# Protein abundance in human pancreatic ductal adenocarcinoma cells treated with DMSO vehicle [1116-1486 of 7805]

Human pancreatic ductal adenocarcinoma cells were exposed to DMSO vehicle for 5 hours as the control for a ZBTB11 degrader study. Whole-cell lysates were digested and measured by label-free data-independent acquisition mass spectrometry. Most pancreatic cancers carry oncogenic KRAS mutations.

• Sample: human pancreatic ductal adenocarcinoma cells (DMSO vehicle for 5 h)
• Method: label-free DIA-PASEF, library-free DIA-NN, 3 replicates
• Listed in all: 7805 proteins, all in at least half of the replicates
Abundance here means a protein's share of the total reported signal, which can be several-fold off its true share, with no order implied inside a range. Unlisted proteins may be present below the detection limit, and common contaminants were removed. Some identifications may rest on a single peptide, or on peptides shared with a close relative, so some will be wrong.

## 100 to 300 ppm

| Gene name | Description |
| --- | --- |
| ABCB10 | ATP-binding cassette sub-family B member 10, mitochondrial |
| ABCF1 | ATP-binding cassette sub-family F member 1 |
| ABCF2 | ATP-binding cassette sub-family F member 2 |
| ABHD11 | sn-1-specific diacylglycerol lipase ABHD11 |
| ACAT2 | Acetyl-CoA acetyltransferase, cytosolic |
| ACIN1 | Apoptotic chromatin condensation inducer in the nucleus |
| ACP1 | Low molecular weight phosphotyrosine protein phosphatase |
| ACSF2 | Medium-chain acyl-CoA ligase ACSF2, mitochondrial |
| ACSL1 | Long-chain-fatty-acid--CoA ligase 1 |
| ACSL3 | Fatty acid CoA ligase Acsl3 |
| ACY1 | Aminoacylase-1 |
| ADRM1 | Proteasomal ubiquitin receptor ADRM1 |
| AGPS | Alkyldihydroxyacetonephosphate synthase, peroxisomal |
| AK4 | Adenylate kinase 4, mitochondrial |
| AKR1B1 | Aldo-keto reductase family 1 member B1 |
| ALDH4A1 | Delta-1-pyrroline-5-carboxylate dehydrogenase, mitochondrial |
| AP1B1 | AP-1 complex subunit beta-1 |
| AP3D1 | AP-3 complex subunit delta-1 |
| APEH | Acylamino-acid-releasing enzyme |
| APIP | Methylthioribulose-1-phosphate dehydratase |
| ARF4 | ADP-ribosylation factor 4 |
| ARFGAP1 | ADP-ribosylation factor GTPase-activating protein 1 |
| ARHGAP1 | Rho GTPase-activating protein 1 |
| ARMC1 | Armadillo repeat-containing protein 1 |
| ARPC5 | Actin-related protein 2/3 complex subunit 5 |
| ATAD3A | ATPase family AAA domain-containing protein 3A |
| ATG3 | Ubiquitin-like-conjugating enzyme ATG3 |
| ATP2B4 | Plasma membrane calcium-transporting ATPase 4 |
| ATP5PD | ATP synthase peripheral stalk subunit d, mitochondrial |
| ATP6V1A | V-type proton ATPase catalytic subunit A |
| ATP6V1E1 | V-type proton ATPase subunit E 1 |
| BAG2 | BAG family molecular chaperone regulator 2 |
| BAG6 | Large proline-rich protein BAG6 |
| BCAT2 | Branched-chain-amino-acid aminotransferase, mitochondrial |
| BCKDHA | 2-oxoisovalerate dehydrogenase subunit alpha, mitochondrial |
| CARS1 | Cysteine--tRNA ligase, cytoplasmic |
| CCAR1 | Cell division cycle and apoptosis regulator protein 1 |
| CCDC71L | Coiled-coil domain-containing protein 71L |
| CDC123 | Translation initiation factor eIF2 assembly protein |
| CDCP1 | CUB domain-containing protein 1 |
| CHMP4B | Charged multivesicular body protein 4b |
| CKAP4 | Cytoskeleton-associated protein 4 |
| CKAP5 | Cytoskeleton-associated protein 5 |
| CNDP2 | Cytosolic non-specific dipeptidase |
| CNPY2 | Protein canopy homolog 2 |
| COLGALT1 | Procollagen galactosyltransferase 1 |
| COPG1 | Coatomer subunit gamma-1 |
| COQ9 | Ubiquinone biosynthesis protein COQ9, mitochondrial |
| COX5B | Cytochrome c oxidase subunit 5B, mitochondrial |
| CPSF3 | Cleavage and polyadenylation specificity factor subunit 3 |
| CPT1A | Carnitine O-palmitoyltransferase 1, liver isoform |
| CRNKL1 | Crooked neck-like protein 1 |
| CSNK2A2 | Casein kinase II subunit alpha' |
| CSRP1 | Cysteine and glycine-rich protein 1 |
| CTPS2 | CTP synthase 2 |
| CTSL | Procathepsin L |
| CYB5A | Cytochrome b5 |
| DAP3 | Small ribosomal subunit protein mS29 |
| DBNL | Drebrin-like protein |
| DDAH1 | N(G),N(G)-dimethylarginine dimethylaminohydrolase 1 |
| DDRGK1 | DDRGK domain-containing protein 1 |
| DERA | Deoxyribose-phosphate aldolase |
| DHCR7 | 7-dehydrocholesterol reductase |
| DIABLO | Diablo IAP-binding mitochondrial protein |
| DIAPH1 | Protein diaphanous homolog 1 |
| DIS3 | Exosome complex exonuclease RRP44 |
| DNAJA3 | DnaJ homolog subfamily A member 3, mitochondrial |
| DPM1 | Dolichol-phosphate mannosyltransferase subunit 1 |
| DTD1 | D-aminoacyl-tRNA deacylase 1 |
| DUSP3 | Dual specificity protein phosphatase 3 |
| DUT | Deoxyuridine 5'-triphosphate nucleotidohydrolase, mitochondrial |
| DYNLRB1 | Dynein light chain roadblock-type 1 |
| ECE1 | Endothelin-converting enzyme 1 |
| ECPAS | Proteasome adapter and scaffold protein ECM29 |
| EFHD2 | EF-hand domain-containing protein D2 |
| EIF2B4 | Translation initiation factor eIF2B subunit delta |
| EIF3K | Eukaryotic translation initiation factor 3 subunit K |
| EIF4G2 | Eukaryotic translation initiation factor 4 gamma 2 |
| ELP3 | Elongator complex protein 3 |
| ENO2 | Gamma-enolase |
| ENOPH1 | Enolase-phosphatase E1 |
| EPHA2 | Ephrin type-A receptor 2 |
| EPHX1 | Epoxide hydrolase 1 |
| ERGIC1 | Endoplasmic reticulum-Golgi intermediate compartment protein 1 |
| ESYT1 | Extended synaptotagmin-1 |
| EXOSC2 | Exosome complex component RRP4 |
| EXOSC5 | Exosome complex component RRP46 |
| FABP5 | Fatty acid-binding protein 5 |
| FAM120A | Constitutive coactivator of PPAR-gamma-like protein 1 |
| FAM98B | Protein FAM98B |
| FASTKD2 | FAST kinase domain-containing protein 2, mitochondrial |
| FHL1 | Four and a half LIM domains protein 1 |
| FIS1 | Mitochondrial fission 1 protein |
| FRG1 | Protein FRG1 |
| FTSJ3 | pre-rRNA 2'-O-ribose RNA methyltransferase FTSJ3 |
| FXR1 | RNA-binding protein FXR1 |
| GAPVD1 | GTPase-activating protein and VPS9 domain-containing protein 1 |
| GET4 | Golgi to ER traffic protein 4 homolog |
| GGCT | Gamma-glutamylcyclotransferase |
| GHITM | Growth hormone-inducible transmembrane protein |
| GLB1 | Beta-galactosidase |
| GMPR2 | GMP reductase 2 |
| GNS | N-acetylglucosamine-6-sulfatase |
| GOLT1B | Vesicle transport protein GOT1B |
| GOT1 | Aspartate aminotransferase, cytoplasmic |
| GRB2 | Growth factor receptor-bound protein 2 |
| GRSF1 | G-rich sequence factor 1 |
| GRWD1 | Glutamate-rich WD repeat-containing protein 1 |
| GSPT1 | Eukaryotic peptide chain release factor GTP-binding subunit ERF3A |
| GSTT2/GSTT2B | Glutathione S-transferase theta-2 |
| H2BC20P/H2BC19P | Putative histone H2B type 2-C |
| HCFC1 | Host cell factor 1 |
| HDGFL2 | Hepatoma-derived growth factor-related protein 2 |
| HDHD5 | Haloacid dehalogenase-like hydrolase domain-containing 5 |
| HGS | Hepatocyte growth factor-regulated tyrosine kinase substrate |
| HSD17B11 | Estradiol 17-beta-dehydrogenase 11 |
| IDH1 | Isocitrate dehydrogenase [NADP] cytoplasmic |
| IK | Protein Red |
| IMPDH1 | Inosine-5'-monophosphate dehydrogenase 1 |
| IPO9 | Importin-9 |
| IQCE | IQ domain-containing protein E |
| ITGA3 | Integrin alpha-3 |
| JPT1 | Jupiter microtubule associated homolog 1 |
| KIF2A | Kinesin-like protein KIF2A |
| KPNA6 | Importin subunit alpha-7 |
| L2HGDH | L-2-hydroxyglutarate dehydrogenase, mitochondrial |
| LAMP1 | Lysosome-associated membrane glycoprotein 1 |
| LANCL1 | Glutathione S-transferase LANCL1 |
| LIPA | Lysosomal acid lipase/cholesteryl ester hydrolase |
| LYAR | Cell growth-regulating nucleolar protein |
| MAPK1 | Mitogen-activated protein kinase 1 |
| MARCKSL1 | MARCKS-related protein |
| MBOAT7 | Membrane-bound acylglycerophosphatidylinositol O-acyltransferase MBOAT7 |
| MGST3 | Glutathione S-transferase 3, mitochondrial |
| MLEC | Malectin |
| MLF2 | Myeloid leukemia factor 2 |
| MRM3 | rRNA methyltransferase 3, mitochondrial |
| MRPL1 | Large ribosomal subunit protein uL1m |
| MRPL12 | Large ribosomal subunit protein bL12m |
| MRPL50 | Large ribosomal subunit protein mL50 |
| MRPL58 | Large ribosomal subunit protein mL62 |
| MRPS17 | Small ribosomal subunit protein uS17m |
| MRPS22 | Small ribosomal subunit protein mS22 |
| MRPS27 | Small ribosomal subunit protein mS27 |
| MTA2 | Metastasis-associated protein MTA2 |
| MTPN | Myotrophin |
| MYDGF | Myeloid-derived growth factor |
| MYG1 | MYG1 exonuclease |
| MYO18A | Unconventional myosin-XVIIIa |
| NAA15 | N-alpha-acetyltransferase 15, NatA auxiliary subunit |
| NCK1 | SH2/SH3 adapter protein NCK1 |
| NDUFA10 | NADH dehydrogenase [ubiquinone] 1 alpha subcomplex subunit 10, mitochondrial |
| NDUFA4 | Cytochrome c oxidase subunit NDUFA4 |
| NDUFAF3 | NADH dehydrogenase [ubiquinone] 1 alpha subcomplex assembly factor 3 |
| NDUFB10 | NADH dehydrogenase [ubiquinone] 1 beta subcomplex subunit 10 |
| NF2 | Merlin |
| NMD3 | 60S ribosomal export protein NMD3 |
| NME1 | Nucleoside diphosphate kinase A |
| NME3 | Nucleoside diphosphate kinase 3 |
| NMT1 | Glycylpeptide N-tetradecanoyltransferase 1 |
| NOC2L | Nucleolar complex protein 2 homolog |
| NOL10 | Nucleolar protein 10 |
| NOL6 | Nucleolar protein 6 |
| NOMO2 | BOS complex subunit NOMO2 |
| NT5E | 5'-nucleotidase |
| NTPCR | Cancer-related nucleoside-triphosphatase |
| NUCB2 | Nucleobindin-2 |
| NUP153 | Nuclear pore complex protein Nup153 |
| NUP43 | Nucleoporin Nup43 |
| NUTF2 | Nuclear transport factor 2 |
| OCRL | Inositol polyphosphate 5-phosphatase OCRL |
| OGT | UDP-N-acetylglucosamine--peptide N-acetylglucosaminyltransferase 110 kDa subunit |
| OSBPL8 | Oxysterol-binding protein-related protein 8 |
| PDCD4 | Programmed cell death protein 4 |
| PDLIM7 | PDZ and LIM domain protein 7 |
| PITRM1 | Presequence protease, mitochondrial |
| PKN2 | Serine/threonine-protein kinase N2 |
| PLD3 | 5'-3' exonuclease PLD3 |
| PLOD1 | Procollagen-lysine,2-oxoglutarate 5-dioxygenase 1 |
| PLS3 | Plastin-3 |
| PNN | Pinin |
| POFUT1 | GDP-fucose protein O-fucosyltransferase 1 |
| POLDIP2 | Polymerase delta-interacting protein 2 |
| POLR1A | DNA-directed RNA polymerase I subunit RPA1 |
| PPID | Peptidyl-prolyl cis-trans isomerase D |
| PPP4C | Serine/threonine-protein phosphatase 4 catalytic subunit |
| PRMT5 | Protein arginine N-methyltransferase 5 |
| PRPF4 | U4/U6 small nuclear ribonucleoprotein Prp4 |
| PSD3 | PH and SEC7 domain-containing protein 3 |
| PSMC6 | 26S proteasome regulatory subunit 10B |
| PSMD4 | 26S proteasome non-ATPase regulatory subunit 4 |
| PTGES2 | Prostaglandin E synthase 2 |
| RAB18 | Ras-related protein Rab-18 |
| RAB3D | Ras-related protein Rab-3D |
| RAB5IF | GEL complex subunit OPTI |
| RAB8A | Ras-related protein Rab-8A |
| RAB9A | Ras-related protein Rab-9A |
| RABL6 | Rab-like protein 6 |
| RAD21 | Double-strand-break repair protein rad21 homolog |
| RAD50 | DNA repair protein RAD50 |
| RALA | Ras-related protein Ral-A |
| RANGAP1 | Ran GTPase-activating protein 1 |
| RAPH1 | Ras-associated and pleckstrin homology domains-containing protein 1 |
| RCL1 | RNA 3'-terminal phosphate cyclase-like protein |
| RCN1 | Reticulocalbin-1 |
| RER1 | Protein RER1 |
| RFC2 | Replication factor C subunit 2 |
| RFC5 | Replication factor C subunit 5 |
| RMDN3 | Regulator of microtubule dynamics protein 3 |
| RPL27 | Large ribosomal subunit protein eL27 |
| RPRD1B | Regulation of nuclear pre-mRNA domain-containing protein 1B |
| RPS6KB1 | Ribosomal protein S6 kinase beta-1 |
| RRAS | Ras-related protein R-Ras |
| RRM1 | Ribonucleoside-diphosphate reductase large subunit |
| RRP12 | RRP12-like protein |
| RSU1 | Ras suppressor protein 1 |
| RTF1 | RNA polymerase-associated protein RTF1 homolog |
| SART3 | Spliceosome associated factor 3, U4/U6 recycling protein |
| SCAF4 | SR-related and CTD-associated factor 4 |
| SCAMP1 | Secretory carrier-associated membrane protein 1 |
| SEC22B | Vesicle-trafficking protein SEC22b |
| SEC61A1 | Protein transport protein Sec61 subunit alpha isoform 1 |
| SERPINB8 | Serpin B8 |
| SF3A1 | Splicing factor 3A subunit 1 |
| SF3A3 | Splicing factor 3A subunit 3 |
| SLC25A11 | Mitochondrial 2-oxoglutarate/malate carrier protein |
| SLC25A4 | ADP/ATP translocase 1 |
| SMAD3 | Mothers against decapentaplegic homolog 3 |
| SMARCA5 | SWI/SNF-related matrix-associated actin-dependent regulator of chromatin subfamily A member 5 |
| SMC1A | Structural maintenance of chromosomes protein 1A |
| SMCHD1 | Structural maintenance of chromosomes flexible hinge domain-containing protein 1 |
| SNAP23 | Synaptosomal-associated protein 23 |
| SNRNP40 | U5 small nuclear ribonucleoprotein 40 kDa protein |
| SNRNP70 | U1 small nuclear ribonucleoprotein 70 kDa |
| SNRPA | U1 small nuclear ribonucleoprotein A |
| SNRPD1 | Small nuclear ribonucleoprotein Sm D1 |
| SNX2 | Sorting nexin-2 |
| SORD | Sorbitol dehydrogenase |
| SPTAN1 | Spectrin alpha chain, non-erythrocytic 1 |
| SPTBN1 | Spectrin beta chain, non-erythrocytic 1 |
| SREK1 | Splicing regulatory glutamine/lysine-rich protein 1 |
| SRPRA | Signal recognition particle receptor subunit alpha |
| SRRM2 | Serine/arginine repetitive matrix protein 2 |
| STK3 | Serine/threonine-protein kinase 3 |
| STRBP | Spermatid perinuclear RNA-binding protein |
| SUCLG1 | Succinate--CoA ligase [ADP/GDP-forming] subunit alpha, mitochondrial |
| TFB2M | Dimethyladenosine transferase 2, mitochondrial |
| TIGAR | Fructose-2,6-bisphosphatase TIGAR |
| TM9SF3 | Transmembrane 9 superfamily member 3 |
| TMA7 | Translation machinery-associated protein 7 |
| TMED10 | Transmembrane emp24 domain-containing protein 10 |
| TMEM106B | Transmembrane protein 106B |
| TMEM109 | Voltage-gated monoatomic cation channel TMEM109 |
| TMEM33 | Transmembrane protein 33 |
| TMEM43 | Transmembrane protein 43 |
| TNFRSF6B | Tumor necrosis factor receptor superfamily member 6B |
| TNPO3 | Transportin-3 |
| TOMM70 | Mitochondrial import receptor subunit TOM70 |
| TRIM25 | E3 ubiquitin/ISG15 ligase TRIM25 |
| TRIR | Telomerase RNA component interacting RNase |
| TRMT5 | tRNA (guanine(37)-N(1))-methyltransferase |
| TSNAX | Translin-associated protein X |
| TSR1 | Pre-rRNA-processing protein TSR1 homolog |
| TUBB2A | Tubulin beta-2A chain |
| TWF2 | Twinfilin-2 |
| TYMS | Thymidylate synthase |
| U2SURP | U2 snRNP-associated SURP motif-containing protein |
| UFD1 | Ubiquitin recognition factor in ER-associated degradation protein 1 |
| URB1 | Nucleolar pre-ribosomal-associated protein 1 |
| USP15 | Ubiquitin carboxyl-terminal hydrolase 15 |
| VASP | Vasodilator-stimulated phosphoprotein |
| VPS4A | Vacuolar protein sorting-associated protein 4A |
| WDR74 | WD repeat-containing protein 74 |
| XPO1 | Exportin-1 |
| XPO5 | Exportin-5 |
| YARS2 | Tyrosine--tRNA ligase, mitochondrial |
| ZC3HAV1 | Zinc finger CCCH-type antiviral protein 1 |
| ZCCHC8 | Zinc finger CCHC domain-containing protein 8 |
| ZYX | Zyxin |

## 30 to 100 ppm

| Gene | Name |
| --- | --- |
| ACSL4 | Long-chain-fatty-acid--CoA ligase 4 |
| ADSL | Adenylosuccinate lyase |
| ALDH6A1 | Methylmalonate-semialdehyde/malonate-semialdehyde dehydrogenase [acylating], mitochondrial |
| ANTXR2 | Anthrax toxin receptor 2 |
| AP2A2 | AP-2 complex subunit alpha-2 |
| AQR | RNA helicase aquarius |
| ATP1A3 | Sodium/potassium-transporting ATPase subunit alpha-3 |
| ATXN2L | Ataxin-2-like protein |
| AUP1 | Lipid droplet-regulating VLDL assembly factor AUP1 |
| BABAM1 | BRISC and BRCA1-A complex member 1 |
| BIN1 | Myc box-dependent-interacting protein 1 |
| CAT | Catalase |
| CBR3 | Carbonyl reductase [NADPH] 3 |
| CDC73 | Parafibromin |
| CEP170 | Centrosomal protein of 170 kDa |
| CKMT1A | Creatine kinase U-type, mitochondrial |
| CLPTM1 | Putative lipid scramblase CLPTM1 |
| COPS2 | COP9 signalosome complex subunit 2 |
| CORO7 | Coronin-7 |
| CTNND1 | Catenin delta-1 |
| DENR | Density-regulated protein |
| DERL2 | Derlin-2 |
| DYNC1I2 | Cytoplasmic dynein 1 intermediate chain 2 |
| EXOSC1 | Exosome complex component CSL4 |
| FAHD2A | Oxaloacetate tautomerase FAHD2A, mitochondrial |
| GATD3 | Glutamine amidotransferase-like class 1 domain-containing protein 3, mitochondrial |
| GINS1 | DNA replication complex GINS protein PSF1 |
| GNA11 | Guanine nucleotide-binding protein subunit alpha-11 |
| GNL3 | Guanine nucleotide-binding protein-like 3 |
| GSS | Glutathione synthetase |
| HACD3 | Very-long-chain (3R)-3-hydroxyacyl-CoA dehydratase 3 |
| HMOX2 | Heme oxygenase 2 |
| HTRA2 | Serine protease HTRA2, mitochondrial |
| IDE | Insulin-degrading enzyme |
| IDH2 | Isocitrate dehydrogenase [NADP], mitochondrial |
| IST1 | IST1 homolog |
| IWS1 | Protein IWS1 homolog |
| LRRFIP1 | Leucine-rich repeat flightless-interacting protein 1 |
| LSM3 | U6 snRNA-associated Sm-like protein LSm3 |
| MAGED2 | Melanoma-associated antigen D2 |
| MCAT | Malonyl-CoA-acyl carrier protein transacylase, mitochondrial |
| MRPL13 | Large ribosomal subunit protein uL13m |
| MSH2 | DNA mismatch repair protein Msh2 |
| MTHFD1L | Monofunctional C1-tetrahydrofolate synthase, mitochondrial |
| NAE1 | NEDD8-activating enzyme E1 regulatory subunit |
| NCAPG | Condensin complex subunit 3 |
| NCLN | BOS complex subunit NCLN |
| NDUFS1 | NADH-ubiquinone oxidoreductase 75 kDa subunit, mitochondrial |
| NIPSNAP1 | Protein NipSnap homolog 1 |
| NTMT1 | N-terminal Xaa-Pro-Lys N-methyltransferase 1 |
| NUDCD3 | NudC domain-containing protein 3 |
| NUP160 | Nuclear pore complex protein Nup160 |
| NUP188 | Nucleoporin NUP188 |
| NUP205 | Nuclear pore complex protein Nup205 |
| OCIAD1 | OCIA domain-containing protein 1 |
| PCBD2 | Pterin-4-alpha-carbinolamine dehydratase 2 |
| PPP6C | Serine/threonine-protein phosphatase 6 catalytic subunit |
| PPP6R3 | Serine/threonine-protein phosphatase 6 regulatory subunit 3 |
| PTCD3 | Small ribosomal subunit protein mS39 |
| QTRT1 | Queuine tRNA-ribosyltransferase catalytic subunit 1 |
| RAB21 | Ras-related protein Rab-21 |
| RAB6A | Ras-related protein Rab-6A |
| RAP1GDS1 | Rap1 GTPase-GDP dissociation stimulator 1 |
| RBBP4 | Histone-binding protein RBBP4 |
| RIN1 | Ras and Rab interactor 1 |
| SAMHD1 | Deoxynucleoside triphosphate triphosphohydrolase SAMHD1 |
| SCFD1 | Sec1 family domain-containing protein 1 |
| SEC23IP | SEC23-interacting protein |
| SEC24B | Protein transport protein Sec24B |
| SEC24C | Protein transport protein Sec24C |
| SLC7A1 | High affinity cationic amino acid transporter 1 |
| SMC4 | Structural maintenance of chromosomes protein 4 |
| SNX12 | Sorting nexin-12 |
| SNX3 | Sorting nexin-3 |
| SNX5 | Sorting nexin-5 |
| SPCS3 | Signal peptidase complex subunit 3 |
| STMN3 | Stathmin-3 |
| STT3A | Dolichyl-diphosphooligosaccharide--protein glycosyltransferase subunit STT3A |
| STX4 | Syntaxin-4 |
| SUMF2 | Inactive C-alpha-formylglycine-generating enzyme 2 |
| SUPT5H | Transcription elongation factor SPT5 |
| SUPT6H | Transcription elongation factor SPT6 |
| THUMPD1 | THUMP domain-containing protein 1 |
| TM9SF4 | Transmembrane 9 superfamily member 4 |
| TRIP10 | Cdc42-interacting protein 4 |
| TSFM | Elongation factor Ts, mitochondrial |
| TUT1 | Speckle targeted PIP5K1A-regulated poly(A) polymerase |
| UBE2G1 | Ubiquitin-conjugating enzyme E2 G1 |
| UQCRC1 | Cytochrome b-c1 complex subunit 1, mitochondrial |
| WDR33 | pre-mRNA 3' end processing protein WDR33 |
| YME1L1 | ATP-dependent zinc metalloprotease YME1L1 |
| ZPR1 | Zinc finger protein ZPR1 |